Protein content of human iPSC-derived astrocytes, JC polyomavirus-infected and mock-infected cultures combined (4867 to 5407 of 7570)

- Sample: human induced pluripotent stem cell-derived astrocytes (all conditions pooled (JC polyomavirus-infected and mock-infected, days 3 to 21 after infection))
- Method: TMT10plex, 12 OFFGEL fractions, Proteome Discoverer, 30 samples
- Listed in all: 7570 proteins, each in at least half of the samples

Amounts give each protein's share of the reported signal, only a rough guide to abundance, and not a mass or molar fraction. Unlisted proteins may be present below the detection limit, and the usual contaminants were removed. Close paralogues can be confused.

gene	protein_name	amount (ppm)
RYBP	RING1 and YY1-binding protein	9.9
ATG2B	Autophagy-related protein 2 homolog B	9.9
MIA2	Melanoma inhibitory activity protein 2	9.9
FXN	Frataxin, mitochondrial	9.9
CYTH2	Cytohesin-2	9.9
AP1S1	AP complex subunit sigma	9.9
RPS6KB1	Ribosomal protein S6 kinase beta-1	9.9
URB1	Nucleolar pre-ribosomal-associated protein 1	9.9
WDR46	WD repeat-containing protein 46	9.9
CDK7	Cyclin-dependent kinase 7	9.9
CD276	CD276 antigen	9.9
DES	Desmin	9.9
CDKAL1	Threonylcarbamoyladenosine tRNA methylthiotransferase	9.8
CRIM1	Cysteine-rich motor neuron 1 protein	9.8
PPP1R11	E3 ubiquitin-protein ligase PPP1R11	9.8
IFT56	Intraflagellar transport protein 56	9.8
WASF3	Actin-binding protein WASF3	9.8
RINT1	RAD50-interacting protein 1	9.8
CCDC127	Coiled-coil domain-containing protein 127	9.8
TASOR2	Protein TASOR 2	9.8
ATG101	Autophagy-related protein 101	9.8
TIMM8A	Mitochondrial import inner membrane translocase subunit Tim8 A	9.8
UBTD2	Ubiquitin domain-containing protein 2	9.8
PPP3CC	Serine/threonine-protein phosphatase 2B catalytic subunit gamma isoform	9.8
TAOK2	Serine/threonine-protein kinase TAO2	9.8
ASF1A	Histone chaperone ASF1A	9.7
BLTP3A	Bridge-like lipid transfer protein family member 3A	9.7
EXTL3	Exostosin-like 3	9.7
ANAPC5	Anaphase-promoting complex subunit 5	9.7
USP22	Ubiquitin carboxyl-terminal hydrolase 22	9.7
MINK1	Misshapen-like kinase 1	9.7
GRB10	Growth factor receptor-bound protein 10	9.7
TBC1D22A	TBC1 domain family member 22A	9.7
PACS2	Phosphofurin acidic cluster sorting protein 2	9.7
TPST1	Protein-tyrosine sulfotransferase 1	9.7
DESI1	Desumoylating isopeptidase 1	9.7
SVEP1	Sushi, von Willebrand factor type A, EGF and pentraxin domain-containing protein 1	9.7
NAA40	N-alpha-acetyltransferase 40	9.7
APOO	MICOS complex subunit MIC26	9.7
GPN1	GPN-loop GTPase 1	9.7
ACYP1	Acylphosphatase	9.6
CDKN1A	Cyclin-dependent kinase inhibitor 1	9.6
TOR1A	Torsin-1A	9.6
SH3D19	SH3 domain-containing protein 19	9.6
INTS10	Integrator complex subunit 10	9.6
ERCC6L	DNA excision repair protein ERCC-6-like	9.6
LRRC42	Leucine-rich repeat-containing protein 42	9.6
BCKDK	Branched-chain alpha-ketoacid dehydrogenase kinase	9.6
DAB1	Disabled homolog 1	9.6
IMPACT	Protein IMPACT	9.6
PCSK5	Proprotein convertase subtilisin/kexin type 5	9.6
KRBA1	Protein KRBA1	9.6
KLHL25	Kelch-like protein 25	9.6
PNISR	Arginine/serine-rich protein PNISR	9.6
RETREG2	Reticulophagy regulator 2	9.6
RIOK1	Serine/threonine-protein kinase RIO1	9.6
PRIM2	DNA primase large subunit	9.5
TLK2	Serine/threonine-protein kinase tousled-like 2	9.5
TAF9B	Transcription initiation factor TFIID subunit 9B	9.5
WDR4	tRNA (guanine-N(7)-)-methyltransferase non-catalytic subunit WDR4	9.5
MYO9A	Unconventional myosin-IXa	9.5
MOCS3	Adenylyltransferase and sulfurtransferase MOCS3	9.5
RIT1	GTP-binding protein Rit1	9.5
AMZ2	Archaemetzincin-2	9.5
C15orf40	UPF0235 protein C15orf40	9.5
OSBPL5	Oxysterol-binding protein-related protein 5	9.5
LIMK2	LIM domain kinase 2	9.5
MAN2B2	Epididymis-specific alpha-mannosidase	9.5
MEN1	Menin	9.5
OBI1	ORC ubiquitin ligase 1	9.5
TBC1D2B	TBC1 domain family member 2B	9.5
SLU7	Pre-mRNA-splicing factor SLU7	9.5
RBM5	RNA-binding protein 5	9.5
CUEDC2	CUE domain-containing protein 2	9.4
COMMD8	COMM domain-containing protein 8	9.4
TOR1B	Torsin-1B	9.4
CSDC2	Cold shock domain-containing protein C2	9.4
DGLUCY	D-glutamate cyclase, mitochondrial	9.4
COX19	Cytochrome c oxidase assembly protein COX19	9.4
ARIH2	E3 ubiquitin-protein ligase ARIH2	9.4
INTS5	Integrator complex subunit 5	9.4
SUCO	SUN domain-containing ossification factor	9.4
CCNYL1	Cyclin-Y-like protein 1	9.4
LAMTOR5	Late endosomal/lysosomal adaptor and MAPK and MTOR activator 5	9.4
C1orf50	Uncharacterized protein C1orf50	9.4
MANBAL	Protein MANBAL	9.4
HAUS2	HAUS augmin-like complex subunit 2	9.4
SPATS2	Spermatogenesis-associated serine-rich protein 2	9.4
MAPKAP1	Target of rapamycin complex 2 subunit MAPKAP1	9.4
CMTM4	CKLF-like MARVEL transmembrane domain-containing protein 4	9.3
POTEF	POTE ankyrin domain family member F	9.3
NOC4L	Nucleolar complex protein 4 homolog	9.3
BRD2	Bromodomain-containing protein 2	9.3
PLPP1	Phospholipid phosphatase 1	9.3
ASRGL1	Isoaspartyl peptidase/L-asparaginase	9.3
BSDC1	BSD domain-containing protein 1	9.3
TNFRSF10B	Tumor necrosis factor receptor superfamily member 10B	9.3
MRPL42	Large ribosomal subunit protein mL42	9.3
MZT2A	Mitotic-spindle organizing protein 2A	9.3
PDZD11	PDZ domain-containing protein 11	9.3
WWP2	NEDD4-like E3 ubiquitin-protein ligase WWP2	9.2
PALD1	Paladin	9.2
NKIRAS2	NF-kappa-B inhibitor-interacting Ras-like protein 2	9.2
TUBA8	Tubulin alpha chain	9.2
DNTTIP1	Deoxynucleotidyltransferase terminal-interacting protein 1	9.2
GLDC	Glycine dehydrogenase (decarboxylating), mitochondrial	9.1
AMOTL1	Angiomotin-like protein 1	9.1
PHYHIP	Phytanoyl-CoA hydroxylase-interacting protein	9.1
SLC33A1	Acetyl-coenzyme A transporter 1	9.1
SCO2	Protein SCO2 homolog, mitochondrial	9.1
TRIM3	Tripartite motif-containing protein 3	9.1
POLE	DNA polymerase epsilon catalytic subunit A	9.1
SEMA5B	Semaphorin-5B	9.1
LTBP3	Latent-transforming growth factor beta-binding protein 3	9.1
BACH1	Transcription regulator protein BACH1	9.1
TRAPPC6B	Trafficking protein particle complex subunit 6B	9.1
RGS6	Regulator of G-protein signaling 6	9.1
MCEE	Methylmalonyl-CoA epimerase, mitochondrial	9.1
ACTR8	Actin-related protein 8	9
ZNF354A	Zinc finger protein 354A	9
UBP1	Upstream-binding protein 1	9
FHIP2A	FHF complex subunit HOOK interacting protein 2A	9
SNX33	Sorting nexin-33	9
ARHGAP32	Rho GTPase-activating protein 32	9
CMC2	COX assembly mitochondrial protein 2 homolog	9
MAD2L2	Mitotic spindle assembly checkpoint protein MAD2B	9
COL9A3	Collagen alpha-3(IX) chain	9
PPP2R3A	Serine/threonine-protein phosphatase 2A regulatory subunit B'' subunit alpha	9
WDR7	WD repeat-containing protein 7	9
ZMYM2	Zinc finger MYM-type protein 2	9
ACPL2	2-phosphoxylose phosphatase 1	9
SNUPN	Snurportin-1	9
FERRY3	Ferry endosomal RAB5 effector complex subunit 3	9
FPGT	Fucose-1-phosphate guanylyltransferase	9
SSC5D	Soluble scavenger receptor cysteine-rich domain-containing protein SSC5D	8.9
MAP3K2	Mitogen-activated protein kinase kinase kinase 2	8.9
SDR39U1	Epimerase family protein SDR39U1	8.9
SIPA1	Signal-induced proliferation-associated protein 1	8.9
RAP2B	Ras-related protein Rap-2b	8.9
NECTIN3	Nectin-3	8.9
MEGF8	Multiple epidermal growth factor-like domains protein 8	8.9
OTUD7B	OTU domain-containing protein 7B	8.9
BRD8	Bromodomain-containing protein 8	8.9
PLP1	Myelin proteolipid protein	8.9
CAVIN2	Caveolae-associated protein 2	8.9
ZFP36L1	mRNA decay activator protein ZFP36L1	8.9
CKM	Creatine kinase M-type	8.9
TDP1	Tyrosyl-DNA phosphodiesterase 1	8.9
TECPR2	Tectonin beta-propeller repeat-containing protein 2	8.9
ALS2	Alsin	8.9
FOXO3	Forkhead box protein O3	8.9
VAMP5	Vesicle-associated membrane protein 5	8.9
GLT8D1	Glycosyltransferase 8 domain-containing protein 1	8.8
FZD3	Frizzled-3	8.8
SLC25A25	Mitochondrial adenyl nucleotide antiporter SLC25A25	8.8
RBM33	RNA-binding protein 33	8.8
ZEB1	Zinc finger E-box-binding homeobox 1	8.8
FLAD1	FAD synthase	8.8
GUCY1B3	Guanylate cyclase	8.8
AAAS	Aladin	8.8
DECR2	Peroxisomal 2,4-dienoyl-CoA reductase [(3E)-enoyl-CoA-producing]	8.8
CYBRD1	Plasma membrane ascorbate-dependent reductase CYBRD1	8.8
IFFO2	Intermediate filament family orphan 2	8.8
CKS1B	Cyclin-dependent kinases regulatory subunit 1	8.8
PAXBP1	PAX3- and PAX7-binding protein 1	8.8
ATXN3	Ubiquitinyl hydrolase 1	8.8
FOSL2	Fos-related antigen 2	8.7
RMND5A	E3 ubiquitin-protein transferase RMND5A	8.7
TRIM29	Tripartite motif-containing protein 29	8.7
RTKN	Rhotekin	8.7
EMC4	ER membrane protein complex subunit 4	8.7
ABCD1	ATP-binding cassette sub-family D member 1	8.7
BLTP3B	Bridge-like lipid transfer protein family member 3B	8.7
STX16	Syntaxin-16	8.7
TAF10	Transcription initiation factor TFIID subunit 10	8.7
TMX4	Thioredoxin-related transmembrane protein 4	8.7
SSBP3	Single-stranded DNA-binding protein 3	8.6
KBTBD6	Kelch repeat and BTB domain-containing protein 6	8.6
RMND1	Required for meiotic nuclear division protein 1 homolog	8.6
EMC3	ER membrane protein complex subunit 3	8.6
URB2	Unhealthy ribosome biogenesis protein 2 homolog	8.6
CENPI	Centromere protein I	8.6
GPATCH1	G patch domain-containing protein 1	8.6
MORC3	MORC family CW-type zinc finger protein 3	8.6
PNMA2	Paraneoplastic antigen Ma2	8.6
MGRN1	E3 ubiquitin-protein ligase MGRN1	8.6
PDCD10	Programmed cell death protein 10	8.6
BCORL1	BCL-6 corepressor-like protein 1	8.6
P4HTM	Transmembrane prolyl 4-hydroxylase	8.6
CDK2AP1	Cyclin-dependent kinase 2-associated protein 1	8.6
PTPRK	Receptor-type tyrosine-protein phosphatase kappa	8.6
RALBP1	RalA-binding protein 1	8.6
MEPCE	7SK snRNA methylphosphate capping enzyme	8.6
DNM3	Dynamin-3	8.6
FLYWCH2	FLYWCH family member 2	8.5
POLR2I	DNA-directed RNA polymerase II subunit RPB9	8.5
DLG5	Disks large homolog 5	8.5
UXS1	UDP-glucuronic acid decarboxylase 1	8.5
NDFIP1	NEDD4 family-interacting protein 1	8.5
MYH1	Myosin-1	8.5
DDX31	ATP-dependent DNA helicase DDX31	8.5
PDXP	Chronophin	8.5
PCDH9	PCDH9 protein	8.5
QTRT1	Queuine tRNA-ribosyltransferase catalytic subunit 1	8.5
RAD1	Cell cycle checkpoint protein RAD1	8.5
MGAT1	Alpha-1,3-mannosyl-glycoprotein 2-beta-N-acetylglucosaminyltransferase	8.5
PTPN2	Tyrosine-protein phosphatase non-receptor type 2	8.5
PRNP	Major prion protein	8.5
ARHGEF10L	Rho guanine nucleotide exchange factor 10-like protein	8.5
PHYKPL	5-phosphohydroxy-L-lysine phospho-lyase	8.4
VPS72	Vacuolar protein sorting-associated protein 72 homolog	8.4
PRAG1	Inactive tyrosine-protein kinase PRAG1	8.4
TGFBR1	TGF-beta receptor type-1	8.4
PRKCD	Protein kinase C delta type	8.4
ARSE	Arylsulfatase L	8.4
NEPRO	Nucleolus and neural progenitor protein	8.4
TMEM63A	Mechanosensitive cation channel TMEM63A	8.4
C12orf45	NOP protein chaperone 1	8.3
CKAP2L	Cytoskeleton-associated protein 2-like	8.3
CRBN	Protein cereblon	8.3
IFRD1	Interferon-related developmental regulator 1	8.3
URM1	Ubiquitin-related modifier 1	8.3
MMAA	Methylmalonic aciduria type A protein, mitochondrial	8.3
SEC14L1	SEC14-like protein 1	8.3
CACTIN	Splicing factor Cactin	8.3
NOP9	Nucleolar protein 9	8.3
CERS6	Ceramide synthase 6	8.3
TRAF3IP1	TRAF3-interacting protein 1	8.3
UBAP1	Ubiquitin-associated protein 1	8.3
EFHD1	EF-hand domain-containing protein D1	8.3
TRAPPC1	Trafficking protein particle complex subunit 1	8.2
CCDC85C	Coiled-coil domain-containing protein 85C	8.2
ADGRG1	Adhesion G-protein coupled receptor G1	8.2
CEP95	Centrosomal protein of 95 kDa	8.2
IDS	Iduronate 2-sulfatase	8.2
GTF2A2	Transcription initiation factor IIA subunit 2	8.2
DHX37	Probable ATP-dependent RNA helicase DHX37	8.2
GBP4	Guanylate-binding protein 4	8.2
FBXL18	F-box/LRR-repeat protein 18	8.2
WNT2B	Protein Wnt	8.2
MTMR3	Phosphatidylinositol-3,5-bisphosphate 3-phosphatase MTMR3	8.2
RABGEF1	Rab5 GDP/GTP exchange factor	8.2
ARRB2	Beta-arrestin-2	8.1
TTC19	Tetratricopeptide repeat protein 19, mitochondrial	8.1
PDCD2L	Programmed cell death protein 2-like	8.1
GTPBP6	Putative GTP-binding protein 6	8.1
TERF2	Telomeric repeat-binding factor 2	8.1
CPE	Carboxypeptidase E	8.1
UNG	Uracil-DNA glycosylase	8.1
SLFN13	Schlafen family member 13	8
PARG	Poly(ADP-ribose) glycohydrolase	8
CHL1	Neural cell adhesion molecule L1-like protein	8
TTC21B	Tetratricopeptide repeat protein 21B	8
COL5A1	Collagen alpha-1(V) chain	8
COBLL1	Cordon-bleu protein-like 1	8
RAMACL	RNA guanine-N7 methyltransferase-activating subunit-like protein	8
DNAJB5	DnaJ homolog subfamily B member 5	8
NABP2	SOSS complex subunit B1	8
LYRM4	LYR motif-containing protein 4	8
POLR1B	DNA-directed RNA polymerase I subunit RPA2	8
SLFN12L	Schlafen family member 12-like	8
CHMP7	Charged multivesicular body protein 7	8
DDX10	Probable ATP-dependent RNA helicase DDX10	7.9
F2RL1	Proteinase-activated receptor 2	7.9
HPS5	BLOC-2 complex member HPS5	7.9
GLI2	Zinc finger protein GLI2	7.9
ZSCAN18	Zinc finger and SCAN domain-containing protein 18	7.9
FAR1	Fatty acyl-CoA reductase 1	7.9
DENND5A	DENN domain-containing protein 5A	7.9
PPM1A	Protein phosphatase 1A	7.9
SERPINB5	Serpin B5	7.9
LIMK1	LIM domain kinase 1	7.9
NEMP1	Nuclear envelope integral membrane protein 1	7.9
STS	Steryl-sulfatase	7.9
MAP4K3	Mitogen-activated protein kinase kinase kinase kinase 3	7.9
HDAC7	Histone deacetylase 7	7.9
A0A0A0MRY4	Spermatogenesis-associated protein 13	7.9
TSHZ3	Teashirt homolog 3	7.9
OPA3	Optic atrophy 3 protein	7.9
PIKFYVE	1-phosphatidylinositol 3-phosphate 5-kinase	7.9
CDR2L	Cerebellar degeneration-related protein 2-like	7.9
PAPD5	PAP associated domain containing 5	7.9
CNOT11	CCR4-NOT transcription complex subunit 11	7.9
CST2	Cystatin-SA	7.8
PALM3	Paralemmin-3	7.8
TRMT2A	tRNA (uracil-5-)-methyltransferase homolog A	7.8
INCENP	Inner centromere protein	7.8
NOL10	Nucleolar protein 10	7.8
HAUS3	HAUS augmin-like complex subunit 3	7.8
LIX1L	LIX1-like protein	7.8
PDF	Peptide deformylase, mitochondrial	7.8
SPG21	Maspardin	7.8
HLA-E	HLA class I histocompatibility antigen, alpha chain E	7.8
GSDMD	Gasdermin-D	7.8
CDKN2AIPNL	CDKN2AIP N-terminal-like protein	7.8
ZNF592	Zinc finger protein 592	7.8
PLEKHG4B	Pleckstrin homology domain-containing family G member 4B	7.8
SLC66A2	Solute carrier family 66 member 2	7.8
TUBAL3	Tubulin alpha chain-like 3	7.8
PAFAH1B2	Platelet-activating factor acetylhydrolase IB subunit alpha2	7.8
CEP97	Centrosomal protein of 97 kDa	7.8
NCK2	Cytoplasmic protein NCK2	7.8
DCAF16	DDB1- and CUL4-associated factor 16	7.8
IL6ST	Interleukin-6 receptor subunit beta	7.8
HMMR	Hyaluronan mediated motility receptor	7.7
TUBGCP5	Gamma-tubulin complex component	7.7
TST	Thiosulfate sulfurtransferase	7.7
PARD6B	Partitioning defective 6 homolog beta	7.7
SLC26A2	Sulfate transporter	7.7
ALDH3B1	Aldehyde dehydrogenase family 3 member B1	7.7
GGA3	ADP-ribosylation factor-binding protein GGA3	7.7
FSIP2	Fibrous sheath-interacting protein 2	7.7
BAG4	BAG family molecular chaperone regulator 4	7.7
SLC17A5	Sialin	7.7
SNRNP27	U4/U6.U5 small nuclear ribonucleoprotein 27 kDa protein	7.7
ATPAF1	ATP synthase mitochondrial F1 complex assembly factor 1	7.7
UQCC1	Ubiquinol-cytochrome c reductase complex assembly factor 1	7.7
PPM1E	Protein phosphatase 1E	7.7
CBARP	Voltage-dependent calcium channel beta subunit-associated regulatory protein	7.7
CAPG	Macrophage-capping protein	7.7
POMK	Protein O-mannose kinase	7.7
MYORG	Myogenesis-regulating glycosidase	7.6
ATG4B	Cysteine protease ATG4B	7.6
PXMP2	Peroxisomal membrane protein 2	7.6
LYRM7	Complex III assembly factor LYRM7	7.6
TTLL12	Tubulin--tyrosine ligase-like protein 12	7.6
INPP4A	Inositol polyphosphate-4-phosphatase type I A	7.6
ILDR2	Immunoglobulin-like domain-containing receptor 2	7.6
FUNDC2	FUN14 domain-containing protein 2	7.6
CCDC134	Coiled-coil domain-containing protein 134	7.6
GPR89B	Golgi pH regulator B	7.6
NSMCE1	Non-structural maintenance of chromosomes element 1 homolog	7.6
FAM76B	Protein FAM76B	7.5
PLTP	Phospholipid transfer protein	7.5
CBR3	Carbonyl reductase [NADPH] 3	7.5
ASH1L	Histone-lysine N-methyltransferase ASH1L	7.5
TFE3	Transcription factor E3	7.5
NGDN	Neuroguidin	7.5
MAZ	Myc-associated zinc finger protein	7.5
UBTD1	Ubiquitin domain-containing protein 1	7.5
MED22	Mediator complex subunit 22	7.5
BAALC	Brain and acute leukemia cytoplasmic protein	7.5
IMP4	U3 small nucleolar ribonucleoprotein protein IMP4	7.5
DDX19B	ATP-dependent RNA helicase DDX19B	7.5
MRPL41	Large ribosomal subunit protein mL41	7.5
KDM4B	[Histone H3]-trimethyl-L-lysine(9) demethylase	7.5
RPIA	Ribose-5-phosphate isomerase	7.5
RAB2B	Ras-related protein Rab-2B	7.5
SFN	14-3-3 protein sigma	7.5
RNF2	E3 ubiquitin-protein ligase RING2	7.5
FOXRED1	FAD-dependent oxidoreductase domain-containing protein 1	7.5
KSR1	Kinase suppressor of Ras 1	7.5
NOL3	Nucleolar protein 3	7.5
BCL7C	B-cell CLL/lymphoma 7 protein family member C	7.4
RAPGEF2	Cyclic nucleotide ras GEF	7.4
NUDT1	Oxidized purine nucleoside triphosphate hydrolase	7.4
BCL9	B-cell CLL/lymphoma 9 protein	7.4
BOD1	Biorientation of chromosomes in cell division protein 1	7.4
MMP2	72 kDa type IV collagenase	7.4
DDI2	Protein DDI1 homolog 2	7.4
ALG9	Alpha-1,2-mannosyltransferase ALG9	7.4
MXRA8	Matrix remodeling-associated protein 8	7.4
STING1	Stimulator of interferon genes protein	7.4
NPHP1	Nephrocystin-1	7.4
MCC	Colorectal mutant cancer protein	7.4
NVL	Nuclear valosin-containing protein-like	7.4
PHC3	Polyhomeotic-like protein 3	7.4
RLF	Zinc finger protein Rlf	7.4
SPNS1	Protein spinster homolog 1	7.3
PLEKHA2	Pleckstrin homology domain-containing family A member 2	7.3
IGFBP7	Insulin-like growth factor-binding protein 7	7.3
SGO2	Shugoshin 2	7.3
WASF1	Actin-binding protein WASF1	7.3
SPDL1	Protein Spindly	7.3
GALNT5	Polypeptide N-acetylgalactosaminyltransferase 5	7.3
DCP1B	mRNA-decapping enzyme 1B	7.3
TANC2	Protein TANC2	7.3
PRODH	Proline dehydrogenase 1, mitochondrial	7.3
LONP2	Lon protease homolog 2, peroxisomal	7.3
NXT1	NTF2-related export protein 1	7.3
DDX51	ATP-dependent RNA helicase DDX51	7.3
GEMIN8	Gem-associated protein 8	7.3
REXO4	RNA exonuclease 4	7.3
TMSB10	Thymosin beta-10	7.2
KYAT1	Kynurenine--oxoglutarate transaminase 1	7.2
ECD	Protein ecdysoneless homolog	7.2
TUT1	RNA-binding motif protein 21	7.2
CHD1L	Chromodomain-helicase-DNA-binding protein 1-like	7.2
BUD13	BUD13 homolog	7.2
LRRN1	Leucine-rich repeat neuronal protein 1	7.2
TBP	TATA-box-binding protein	7.2
PTPRD	Receptor-type tyrosine-protein phosphatase delta	7.2
DNAJA3	DnaJ homolog subfamily A member 3, mitochondrial	7.2
SPRYD7	SPRY domain-containing protein 7	7.2
OLFML2B	Olfactomedin-like protein 2B	7.2
KCNAB2	Voltage-gated potassium channel subunit beta-2	7.2
GXYLT2	Glucoside xylosyltransferase 2	7.2
DENND1A	DENN domain-containing protein 1A	7.2
SETMAR	Histone-lysine N-methyltransferase SETMAR	7.2
PDK2	[Pyruvate dehydrogenase (acetyl-transferring)] kinase isozyme 2, mitochondrial	7.2
ZNF830	Zinc finger protein 830	7.1
MTERFD1	Transcription termination factor 3, mitochondrial	7.1
F8A1	40-kDa huntingtin-associated protein	7.1
SNTA1	Alpha-1-syntrophin	7.1
PPP2R5A	Serine/threonine-protein phosphatase 2A 56 kDa regulatory subunit alpha isoform	7.1
GALT	Galactose-1-phosphate uridylyltransferase	7.1
GMEB2	Glucocorticoid modulatory element binding protein 2, isoform CRA_a	7.1
SPOUT1	28S rRNA (uridine-N(3))-methyltransferase	7.1
CBX4	E3 SUMO-protein ligase CBX4	7.1
C1orf52	UPF0690 protein C1orf52	7.1
NADSYN1	Glutamine-dependent NAD(+) synthetase	7.1
CCND1	G1/S-specific cyclin-D1	7.1
SP140L	Nuclear body protein SP140-like protein	7.1
ING3	Inhibitor of growth protein 3	7.1
LANCL2	LanC-like protein 2	7.1
SLC38A3	Sodium-coupled neutral amino acid transporter 3	7.1
GTF2H1	General transcription factor IIH subunit 1	7.1
HOMER1	Homer protein homolog 1	7.1
SYT11	Synaptotagmin-11	7.1
SMPD1	Sphingomyelin phosphodiesterase	7.1
CBX8	Chromobox protein homolog 8	7
CHAF1A	Chromatin assembly factor 1 subunit A	7
SESTD1	SEC14 domain and spectrin repeat-containing protein 1	7
PEX5	Peroxisomal targeting signal 1 receptor	7
HS1BP3	HCLS1-binding protein 3	7
EMC2	ER membrane protein complex subunit 2	7
ITM2B	Integral membrane protein 2B	7
DPP8	Dipeptidyl peptidase 8	7
MTRES1	Mitochondrial transcription rescue factor 1	7
ODF2	Outer dense fiber protein 2	7
STX1B	Syntaxin-1B	7
SH3BP2	SH3 domain-binding protein 2	7
IQCJ-SCHIP1	IQCJ-SCHIP1 readthrough transcript protein	7
WWOX	WW domain-containing oxidoreductase	7
RIC8B	Chaperone Ric-8B	7
DSTYK	Dual serine/threonine and tyrosine protein kinase	7
GPC3	Glypican-3	7
WDR20	WD repeat-containing protein 20	7
EIF1AD	Eukaryotic translation initiation factor 1A domain-containing protein	7
TCP11L1	T-complex protein 11-like protein 1	7
LDAF1	Lipid droplet assembly factor 1	7
LHFPL6	LHFPL tetraspan subfamily member 6 protein	7
FCHSD1	F-BAR and double SH3 domains protein 1	7
COX15	Heme A synthase COX15	6.9
NTAN1	Protein N-terminal asparagine amidohydrolase	6.9
GCAT	2-amino-3-ketobutyrate coenzyme A ligase, mitochondrial	6.9
ARLN	Sarcoplasmic/endoplasmic reticulum calcium ATPase regulator ARLN	6.9
ERCC1	DNA excision repair protein ERCC-1	6.9
MCAT	Malonyl-CoA-acyl carrier protein transacylase, mitochondrial	6.9
GGT7	Glutathione hydrolase 7	6.9
CSNK1G3	Casein kinase I isoform gamma-3	6.9
SHCBP1	SHC SH2 domain-binding protein 1	6.9
CYP2U1	Cytochrome P450 2U1	6.9
ARHGAP42	Rho GTPase-activating protein 42	6.9
PTAR1	Protein prenyltransferase alpha subunit repeat-containing protein 1	6.9
TAF2	Transcription initiation factor TFIID subunit 2	6.9
SELENOM	Selenoprotein M	6.9
EXD2	Exonuclease 3'-5' domain-containing protein 2	6.9
FGFR1	Fibroblast growth factor receptor	6.9
PDGFC	Platelet-derived growth factor C	6.9
DUS2	tRNA-dihydrouridine(20) synthase	6.9
FOXK2	Forkhead box protein K2	6.9
INPP5D	Phosphatidylinositol 3,4,5-trisphosphate 5-phosphatase 1	6.8
NAALADL2	Inactive N-acetylated-alpha-linked acidic dipeptidase-like protein 2	6.8
DEPTOR	DEP domain-containing mTOR-interacting protein	6.8
AMFR	E3 ubiquitin-protein ligase AMFR	6.8
RTFDC1	Replication termination factor 2	6.8
PROS1	Vitamin K-dependent protein S	6.8
KHNYN	Protein KHNYN	6.8
MARCHF5	E3 ubiquitin-protein ligase MARCHF5	6.8
CHP1	Calcineurin B homologous protein 1	6.8
FMC1	Protein FMC1 homolog	6.8
SPRYD4	SPRY domain-containing protein 4	6.8
DCDC2	Doublecortin domain-containing protein 2	6.8
TOE1	Target of EGR1 protein 1	6.8
CEP250	Centrosome-associated protein CEP250	6.8
PARD3B	Partitioning defective 3 homolog B	6.8
ALG11	GDP-Man:Man(3)GlcNAc(2)-PP-Dol alpha-1,2-mannosyltransferase	6.8
MOCS2	Molybdopterin synthase catalytic subunit	6.8
CPPED1	Serine/threonine-protein phosphatase CPPED1	6.8
PDZD8	PDZ domain-containing protein 8	6.8
RALGPS2	Ras-specific guanine nucleotide-releasing factor RalGPS2	6.8
CFAP97	Cilia- and flagella-associated protein 97	6.8
YEATS4	YEATS domain-containing protein 4	6.8
CST1	Cystatin-SN	6.7
POMGNT1	Protein O-linked-mannose beta-1,2-N-acetylglucosaminyltransferase 1	6.7
TMEM14C	Transmembrane protein 14C	6.7
RHBDF1	Inactive rhomboid protein 1	6.7
HYCC1	Hyccin	6.7
RFX3	Transcription factor RFX3	6.7
CDCA3	Cell division cycle-associated protein 3	6.7
MON1B	Vacuolar fusion protein MON1 homolog	6.7
GNAZ	Guanine nucleotide-binding protein G(z) subunit alpha	6.7
ANGPTL2	Angiopoietin-related protein 2	6.7
TBC1D20	TBC1 domain family member 20	6.7
CXCR4	C-X-C chemokine receptor type 4	6.7
RPP40	Ribonuclease P protein subunit p40	6.7
NFXL1	NF-X1-type zinc finger protein NFXL1	6.7
POLR2G	DNA-directed RNA polymerase II subunit RPB7	6.7
FAM107B	Protein FAM107B	6.7
SLC12A7	Solute carrier family 12 member 7	6.7
TMEM120A	Transmembrane protein 120A	6.7
DOP1B	Protein DOP1B	6.7
MRPL10	Large ribosomal subunit protein uL10m	6.6
SELENOT	Thioredoxin reductase-like selenoprotein T	6.6
CIBAR1	CBY1-interacting BAR domain-containing protein 1	6.6
KNL1	Outer kinetochore KNL1 complex subunit KNL1	6.6
FGD4	FYVE, RhoGEF and PH domain-containing protein 4	6.6
PLPP3	Phospholipid phosphatase 3	6.6
MAP2K7	Dual specificity mitogen-activated protein kinase kinase 7	6.6
SERINC3	Serine incorporator 3	6.6
DDHD2	Triacylglycerol hydrolase DDHD2	6.6
SAP130	Histone deacetylase complex subunit SAP130	6.6
GTF2H4	General transcription factor IIH subunit 4	6.6
CEP76	Centrosomal protein of 76 kDa	6.6
PRPF18	Pre-mRNA-splicing factor 18	6.6
ARID5B	AT-rich interactive domain-containing protein 5B	6.6
LRRC14	Leucine-rich repeat-containing protein 14	6.6
FASTKD5	FAST kinase domain-containing protein 5, mitochondrial	6.6
ZFP91	E3 ubiquitin-protein ligase ZFP91	6.6
UBE3B	Ubiquitin-protein ligase E3B	6.6
MGA	MAX gene-associated protein	6.6
RAI1	Retinoic acid-induced protein 1	6.6
PYURF	Protein preY, mitochondrial	6.5
WRAP53	Telomerase Cajal body protein 1	6.5
PRUNE1	Exopolyphosphatase PRUNE1	6.5
MUL1	Mitochondrial ubiquitin ligase activator of NFKB 1	6.5
PLEKHF1	Pleckstrin homology domain-containing family F member 1	6.5
ANAPC4	Anaphase-promoting complex subunit 4	6.5
RASA4B	Ras GTPase-activating protein 4B	6.5
LHPP	Phospholysine phosphohistidine inorganic pyrophosphate phosphatase	6.5
TECPR1	Tectonin beta-propeller repeat-containing protein 1	6.5
MAP2K5	Dual specificity mitogen-activated protein kinase kinase 5	6.5
NFKBIB	NF-kappa-B inhibitor beta	6.5
PLPP6	Polyisoprenoid diphosphate/phosphate phosphohydrolase PLPP6	6.5
KIFC3	Kinesin-like protein	6.5
MLYCD	Malonyl-CoA decarboxylase, mitochondrial	6.5
DPF2	Zinc finger protein ubi-d4	6.5
BID	BH3-interacting domain death agonist	6.5
NACC1	Nucleus accumbens-associated protein 1	6.5
CCDC97	Coiled-coil domain-containing protein 97	6.5